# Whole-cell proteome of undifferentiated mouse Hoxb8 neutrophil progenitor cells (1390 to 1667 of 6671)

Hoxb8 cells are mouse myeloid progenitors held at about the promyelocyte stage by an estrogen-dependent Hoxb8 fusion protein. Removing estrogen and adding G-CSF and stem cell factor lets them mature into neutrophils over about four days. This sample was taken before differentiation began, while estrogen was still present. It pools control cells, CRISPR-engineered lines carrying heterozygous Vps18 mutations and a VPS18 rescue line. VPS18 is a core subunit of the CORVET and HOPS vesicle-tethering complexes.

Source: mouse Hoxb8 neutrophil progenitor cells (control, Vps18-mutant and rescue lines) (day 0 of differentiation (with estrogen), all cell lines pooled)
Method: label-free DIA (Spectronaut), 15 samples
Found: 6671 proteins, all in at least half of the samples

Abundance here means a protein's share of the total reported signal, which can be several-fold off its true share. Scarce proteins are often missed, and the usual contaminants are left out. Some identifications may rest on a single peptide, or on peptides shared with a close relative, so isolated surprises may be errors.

Gene,Name,Amount (ppm),Seen in
Calu,Calumenin,110,15/15
Huwe1,E3 ubiquitin-protein ligase HUWE1,110,15/15
Lsm6,U6 snRNA-associated Sm-like protein LSm6,110,15/15
Magoh/Magohb,Protein mago nashi homolog,110,15/15
Ddx27,Probable ATP-dependent RNA helicase DDX27,110,15/15
Prkar1a,cAMP-dependent protein kinase type I-alpha regulatory subunit,110,15/15
Polr2b,DNA-directed RNA polymerase II subunit RPB2,110,15/15
Pnkp,Bifunctional polynucleotide phosphatase/kinase,110,15/15
Usp7,Ubiquitin carboxyl-terminal hydrolase 7,110,15/15
Wrap73,WD repeat-containing protein WRAP73,110,15/15
Mrps14,Small ribosomal subunit protein uS14m,110,15/15
Arhgap1,Rho GTPase-activating protein 1,110,15/15
Prpf31,U4/U6 small nuclear ribonucleoprotein Prp31,110,15/15
Nhp2,H/ACA ribonucleoprotein complex subunit 2,110,15/15
Ndufb1,NADH dehydrogenase [ubiquinone] 1 beta subcomplex subunit 1,110,15/15
Luc7l3,Luc7-like protein 3,110,15/15
Icam2,Intercellular adhesion molecule 2,110,15/15
Me2,"NAD-dependent malic enzyme, mitochondrial",100,15/15
Mycbp,c-Myc-binding protein,100,15/15
Ndufv1,"NADH dehydrogenase [ubiquinone] flavoprotein 1, mitochondrial",100,15/15
Slc27a4,Long-chain fatty acid transport protein 4,100,15/15
Fkbp2,Peptidyl-prolyl cis-trans isomerase FKBP2,100,15/15
Wdr43,WD repeat-containing protein 43,100,15/15
Mrps16,Small ribosomal subunit protein bS16m,100,15/15
Srrm2,Serine/arginine repetitive matrix protein 2,100,15/15
Snap23,Synaptosomal-associated protein 23,100,15/15
Pycr1,"Pyrroline-5-carboxylate reductase 1, mitochondrial",100,15/15
Brix1,Ribosome biogenesis protein BRX1 homolog,100,15/15
Atp5mk,"ATP synthase F(0) complex subunit k, mitochondrial",100,15/15
Myo1d,Unconventional myosin-Id,100,15/15
Cnot1,CCR4-NOT transcription complex subunit 1,100,15/15
Kcnk6,Potassium channel subfamily K member 6,100,12/15
Serf2,Small EDRK-rich factor 2,100,15/15
Aco1,Cytoplasmic aconitate hydratase,100,15/15
Cstf2,Cleavage stimulation factor subunit 2,100,15/15
Ccar2,Cell cycle and apoptosis regulator protein 2,100,15/15
Nrdc,Nardilysin,100,15/15
Plbd2,Putative phospholipase B-like 2,100,15/15
Gatd3,"Glutamine amidotransferase-like class 1 domain-containing protein 3, mitochondrial",100,15/15
Ndufb7,NADH dehydrogenase [ubiquinone] 1 beta subcomplex subunit 7,100,15/15
Dok3,Docking protein 3,100,15/15
Elane,Neutrophil elastase,100,15/15
Trappc3,Trafficking protein particle complex subunit 3,100,15/15
Clpp,"ATP-dependent Clp protease proteolytic subunit, mitochondrial",100,15/15
Ube2a,Ubiquitin-conjugating enzyme E2 A,100,15/15
Mtrex,Exosome RNA helicase MTR4,100,15/15
Snx3,Sorting nexin-3,100,15/15
Clic4,Chloride intracellular channel protein 4,100,15/15
Lpcat2,Lysophosphatidylcholine acyltransferase 2,100,15/15
Psph,Phosphoserine phosphatase,100,15/15
Reep5,Receptor expression-enhancing protein 5,100,15/15
Inpp5d,"Phosphatidylinositol 3,4,5-trisphosphate 5-phosphatase 1",100,15/15
Stk4,Serine/threonine-protein kinase 4,100,15/15
Dnase2,Deoxyribonuclease-2-alpha,100,15/15
Rab6a,Ras-related protein Rab-6A,100,15/15
Slc7a5,Large neutral amino acids transporter small subunit 1,100,15/15
Arhgef1,Rho guanine nucleotide exchange factor 1,100,15/15
Gba1,Lysosomal acid glucosylceramidase,100,15/15
Pafah1b2,Platelet-activating factor acetylhydrolase IB subunit alpha2,100,15/15
Arcn1,Coatomer subunit delta,100,15/15
Rpa2,Replication protein A 32 kDa subunit,100,15/15
Rab21,Ras-related protein Rab-21,100,15/15
Q91V76,Ester hydrolase C11orf54 homolog,100,15/15
Adgrg3,Adhesion G protein-coupled receptor G3,100,15/15
Ccz1,Vacuolar fusion protein CCZ1 homolog,100,15/15
Aacs,Acetoacetyl-CoA synthetase,100,15/15
Usp9x,Ubiquitin carboxyl-terminal hydrolase 9X,100,15/15
Prpf6,Pre-mRNA-processing factor 6,100,15/15
Psmg1,Proteasome assembly chaperone 1,100,15/15
Phf5a,PHD finger-like domain-containing protein 5A,99,15/15
Arg2,"Arginase-2, mitochondrial",99,14/15
Ehd1,EH domain-containing protein 1,99,15/15
Tubal3,Tubulin alpha chain-like 3,99,14/15
Nop16,Nucleolar protein 16,99,15/15
Acaa1a,"3-ketoacyl-CoA thiolase A, peroxisomal",99,15/15
Bola2,BolA-like protein 2,99,15/15
Iars2,"Isoleucine--tRNA ligase, mitochondrial",99,15/15
Atxn2l,Ataxin-2-like protein,99,15/15
Fcer1g,High affinity immunoglobulin epsilon receptor subunit gamma,99,15/15
Ptgs1,Prostaglandin G/H synthase 1,99,15/15
Rprd1b,Regulation of nuclear pre-mRNA domain-containing protein 1B,99,15/15
Atg7,Ubiquitin-like modifier-activating enzyme ATG7,99,15/15
Cwc15,Spliceosome-associated protein CWC15 homolog,99,15/15
Ndufs3,"NADH dehydrogenase [ubiquinone] iron-sulfur protein 3, mitochondrial",98,15/15
Ctr9,RNA polymerase-associated protein CTR9 homolog,98,15/15
Vasp,Vasodilator-stimulated phosphoprotein,98,15/15
Sypl1,Synaptophysin-like protein 1,98,15/15
Tmsb10,Thymosin beta-10,98,14/15
Diaph1,Protein diaphanous homolog 1,98,15/15
Sacm1l,Phosphatidylinositol-3-phosphatase SAC1,98,15/15
Snx12,Sorting nexin-12,98,15/15
Preb,Guanine nucleotide-exchange factor SEC12,98,15/15
Pramef20,PRAME family member 20,98,15/15
Acy1,Aminoacylase-1,98,15/15
Pold1,DNA polymerase delta catalytic subunit,98,15/15
Mtco1,Cytochrome c oxidase subunit 1,98,15/15
Rpl22l1,Ribosomal protein eL22-like 1,98,15/15
Mrpl47,Large ribosomal subunit protein uL29m,98,15/15
Dync1li1,Cytoplasmic dynein 1 light intermediate chain 1,98,15/15
Nup107,Nuclear pore complex protein Nup107,98,15/15
Pepd,Xaa-Pro dipeptidase,98,15/15
Snrpe,Small nuclear ribonucleoprotein E,98,15/15
Cbr1,Carbonyl reductase [NADPH] 1,98,15/15
Hnrnpdl,Heterogeneous nuclear ribonucleoprotein D-like,98,15/15
Exosc9,Exosome complex component RRP45,97,15/15
Comt,Catechol O-methyltransferase,97,15/15
Tmod3,Tropomodulin-3,97,15/15
Kif5b,Kinesin-1 heavy chain,97,15/15
Acot7,Cytosolic acyl coenzyme A thioester hydrolase,97,15/15
Emd,Emerin,97,15/15
Pfdn1,Prefoldin subunit 1,97,15/15
Gripap1,GRIP1-associated protein 1,96,15/15
Ifitm3,Interferon-induced transmembrane protein 3,96,15/15
Mpst,3-mercaptopyruvate sulfurtransferase,96,15/15
Vps26a,Vacuolar protein sorting-associated protein 26A,96,15/15
Ikzf1,DNA-binding protein Ikaros,96,15/15
Psip1,PC4 and SFRS1-interacting protein,96,15/15
Dgkz,Diacylglycerol kinase,95,15/15
Hdac1,Histone deacetylase 1,95,15/15
Ubl4a,Ubiquitin-like protein 4A,95,15/15
Dnph1,5-hydroxymethyl-dUMP N-hydrolase,95,15/15
Cers2,Ceramide synthase 2,95,15/15
Rabl3,Rab-like protein 3,95,15/15
Naa25,"N-alpha-acetyltransferase 25, NatB auxiliary subunit",95,15/15
Tcirg1,V-type proton ATPase subunit a,95,15/15
Tor1aip1,Torsin-1A-interacting protein 1,95,15/15
Frrs1,Ferric-chelate reductase 1,95,15/15
Lsm3,U6 snRNA-associated Sm-like protein LSm3,95,15/15
Sec22b,Vesicle-trafficking protein SEC22b,95,15/15
Nup188,Nucleoporin NUP188,95,15/15
Lsm4,U6 snRNA-associated Sm-like protein LSm4,94,14/15
Dnajb6,DnaJ homolog subfamily B member 6,94,15/15
Rbm3,RNA-binding protein 3,94,15/15
Fis1,Mitochondrial fission 1 protein,94,15/15
Apeh,Acylamino-acid-releasing enzyme,94,15/15
Alg8,"Dolichyl pyrophosphate Glc1Man9GlcNAc2 alpha-1,3-glucosyltransferase",94,15/15
Gadd45gip1,Large ribosomal subunit protein mL64,94,15/15
Gda,Guanine deaminase,94,15/15
Urod,Uroporphyrinogen decarboxylase,94,15/15
Creg1,Protein CREG1,94,15/15
Exosc4,Exosome complex component RRP41,94,15/15
Pik3r1,Phosphatidylinositol 3-kinase regulatory subunit alpha,93,15/15
Mrpl44,Large ribosomal subunit protein mL44,93,15/15
Timm8b,Mitochondrial import inner membrane translocase subunit Tim8 B,93,15/15
Actn1,Alpha-actinin-1,93,15/15
Emc2,ER membrane protein complex subunit 2,93,15/15
Syngr2,Synaptogyrin-2,93,15/15
Csrp1,Cysteine and glycine-rich protein 1,93,15/15
Pus1,Pseudouridylate synthase 1 homolog,93,15/15
Gls,"Glutaminase kidney isoform, mitochondrial",93,15/15
Slc1a7,Excitatory amino acid transporter 5,93,15/15
Dynll2,"Dynein light chain 2, cytoplasmic",93,15/15
Mrps6,Small ribosomal subunit protein bS6m,92,15/15
S100a6,Protein S100-A6,92,13/15
Ndufb11,"NADH dehydrogenase [ubiquinone] 1 beta subcomplex subunit 11, mitochondrial",92,15/15
Cep295,Centrosomal protein of 295 kDa,92,15/15
Bccip,BRCA2 and CDKN1A-interacting protein,92,15/15
Gmpr2,GMP reductase 2,92,15/15
Tomm40,Mitochondrial import receptor subunit TOM40 homolog,92,15/15
Ubqln1,Ubiquilin-1,92,15/15
Pycr2,Pyrroline-5-carboxylate reductase 2,92,15/15
Prpf3,U4/U6 small nuclear ribonucleoprotein Prp3,92,15/15
Git2,ARF GTPase-activating protein GIT2,92,15/15
Fam98b,Protein FAM98B,92,15/15
Manba,Beta-mannosidase,92,15/15
Psmd9,26S proteasome non-ATPase regulatory subunit 9,92,15/15
Tmem11,"Transmembrane protein 11, mitochondrial",92,15/15
Pdxk,Pyridoxal kinase,92,15/15
Capn1,Calpain-1 catalytic subunit,92,15/15
Cdk2,Cyclin-dependent kinase 2,92,15/15
Alox5ap,Arachidonate 5-lipoxygenase-activating protein,91,15/15
Gaa,Lysosomal alpha-glucosidase,91,15/15
Sf3a3,Splicing factor 3A subunit 3,91,15/15
Ncbp1,Nuclear cap-binding protein subunit 1,91,15/15
Csk,Tyrosine-protein kinase CSK,91,15/15
Was,Actin nucleation-promoting factor WAS,91,15/15
Snx27,Sorting nexin-27,91,15/15
Smarca2,SWI/SNF-related matrix-associated actin-dependent regulator of chromatin subfamily A member 2,91,15/15
Pwwp2a,PWWP domain-containing protein 2A,91,15/15
Cul1,Cullin-1,91,15/15
Acsl1,Long-chain-fatty-acid--CoA ligase 1,91,15/15
Letm1,Mitochondrial proton/calcium exchanger protein,90,15/15
Supt6h,Transcription elongation factor SPT6,90,15/15
Ubap2l,Ubiquitin-associated protein 2-like,90,15/15
Rpa3,Replication protein A 14 kDa subunit,90,15/15
Ecpas,Proteasome adapter and scaffold protein ECM29,90,15/15
Bsg,Basigin,90,15/15
Zc3h18,Zinc finger CCCH domain-containing protein 18,90,15/15
Mrpl18,Large ribosomal subunit protein uL18m,90,15/15
Lamp1,Lysosome-associated membrane glycoprotein 1,90,15/15
Glrx,Glutaredoxin-1,90,15/15
Pygb,"Glycogen phosphorylase, brain form",90,15/15
Arl8b,ADP-ribosylation factor-like protein 8B,90,15/15
Pno1,RNA-binding protein PNO1,90,15/15
Ccnk,Cyclin-K,90,15/15
Aip,AH receptor-interacting protein,89,15/15
Mrpl45,Large ribosomal subunit protein mL45,89,15/15
Nt5c2,Cytosolic purine 5'-nucleotidase,89,15/15
U2surp,U2 snRNP-associated SURP motif-containing protein,89,15/15
Uhrf1,E3 ubiquitin-protein ligase UHRF1,89,15/15
Lnpep,Leucyl-cystinyl aminopeptidase,89,15/15
Rps6ka1,Ribosomal protein S6 kinase alpha-1,89,15/15
Hnrnpr,Heterogeneous nuclear ribonucleoprotein R,89,15/15
Ptpn7,Tyrosine-protein phosphatase non-receptor type 7,89,15/15
Otulinl,Inactive ubiquitin thioesterase OTULINL,89,15/15
Mrpl10,Large ribosomal subunit protein uL10m,89,15/15
Creb1,Cyclic AMP-responsive element-binding protein 1,89,15/15
Ms4a3,Membrane-spanning 4-domains subfamily A member 3,89,15/15
Uqcr10,Cytochrome b-c1 complex subunit 9,89,15/15
Hsdl2,Hydroxysteroid dehydrogenase-like protein 2,89,15/15
Pgm2,Phosphopentomutase,88,15/15
Rps6ka3,Ribosomal protein S6 kinase alpha-3,88,15/15
Itgb3,Integrin beta-3,88,15/15
Rnaseh2c,Ribonuclease H2 subunit C,88,15/15
Asph,Aspartyl/asparaginyl beta-hydroxylase,88,15/15
Ptpn11,Tyrosine-protein phosphatase non-receptor type 11,88,15/15
Smpd4,Sphingomyelin phosphodiesterase 4,88,15/15
Psmf1,Proteasome inhibitor PI31 subunit,88,15/15
Cybc1,Cytochrome b-245 chaperone 1,88,15/15
Gyg1,Glycogenin-1,88,15/15
Sort1,Sortilin,88,15/15
Prpf40a,Pre-mRNA-processing factor 40 homolog A,88,15/15
Map2k2,Dual specificity mitogen-activated protein kinase kinase 2,88,15/15
Eef2k,Eukaryotic elongation factor 2 kinase,88,15/15
Naa20,N-alpha-acetyltransferase 20,88,15/15
Acsl3,Fatty acid CoA ligase Acsl3,87,15/15
Cbfb,Core-binding factor subunit beta,87,15/15
Ppm1f,Protein phosphatase 1F,87,15/15
Prcp,Lysosomal Pro-X carboxypeptidase,87,15/15
Atp6v0d1,V-type proton ATPase subunit d 1,87,15/15
Atp1b3,Sodium/potassium-transporting ATPase subunit beta-3,87,15/15
Snx1,Sorting nexin-1,87,15/15
Abcf1,ATP-binding cassette sub-family F member 1,87,15/15
Mcmbp,Mini-chromosome maintenance complex-binding protein,87,15/15
Arhgap17,Rho GTPase-activating protein 17,87,15/15
Mapk3,Mitogen-activated protein kinase 3,87,15/15
Mrps9,Small ribosomal subunit protein uS9m,87,15/15
Pum3,Pumilio homolog 3,87,15/15
Slc1a5,Amino acid transporter,87,15/15
Os9,Protein OS-9,86,15/15
Gga3,ADP-ribosylation factor-binding protein GGA3,86,15/15
Cbx1,Chromobox protein homolog 1,86,15/15
Pitpnb,Phosphatidylinositol transfer protein beta isoform,86,15/15
Ints3,Integrator complex subunit 3,86,15/15
Txnrd1,"Thioredoxin reductase 1, cytoplasmic",86,15/15
Ndufa9,"NADH dehydrogenase [ubiquinone] 1 alpha subcomplex subunit 9, mitochondrial",86,15/15
Polr1c,DNA-directed RNA polymerases I and III subunit RPAC1,86,15/15
Dis3,Exosome complex exonuclease RRP44,86,15/15
Fmr1,Fragile X messenger ribonucleoprotein 1,86,15/15
Unc119,Protein unc-119 homolog A,86,15/15
Tollip,Toll-interacting protein,86,15/15
Pfn3,Profilin-3,86,15/15
Pfkl,"ATP-dependent 6-phosphofructokinase, liver type",86,15/15
Ppp1r8,Nuclear inhibitor of protein phosphatase 1,86,15/15
Rac1,Ras-related C3 botulinum toxin substrate 1,86,14/15
Ywhah,14-3-3 protein eta,86,15/15
Dnajc6,Auxilin,86,11/15
Pds5b,Sister chromatid cohesion protein PDS5 homolog B,86,15/15
Copz1,Coatomer subunit zeta-1,86,15/15
Mki67,Proliferation marker protein Ki-67,85,15/15
Nol11,Nucleolar protein 11,85,15/15
Nup88,Nuclear pore complex protein Nup88,85,15/15
Crnkl1,Crooked neck-like protein 1,85,15/15
Wdr5,WD repeat-containing protein 5,85,15/15
Muc13,Mucin-13,85,15/15
Hmgcl,"Hydroxymethylglutaryl-CoA lyase, mitochondrial",85,15/15
Palm,Paralemmin-1,85,15/15
Chlsn,Cholesin,85,15/15
Wdr70,WD repeat-containing protein 70,85,15/15
Ufm1,Ubiquitin-fold modifier 1,85,15/15
Eml4,Echinoderm microtubule-associated protein-like 4,84,15/15
Atp5mj,"ATP synthase F(0) complex subunit j, mitochondrial",84,14/15
Mrpl58,Large ribosomal subunit protein mL62,84,15/15
Fbln1,Fibulin-1,84,15/15
Sec23b,Protein transport protein Sec23B,84,15/15
Selenoo,"Protein adenylyltransferase SelO, mitochondrial",84,15/15
Pip4p2,"Type 2 phosphatidylinositol 4,5-bisphosphate 4-phosphatase",84,15/15
Jpt1,Jupiter microtubule associated homolog 1,84,15/15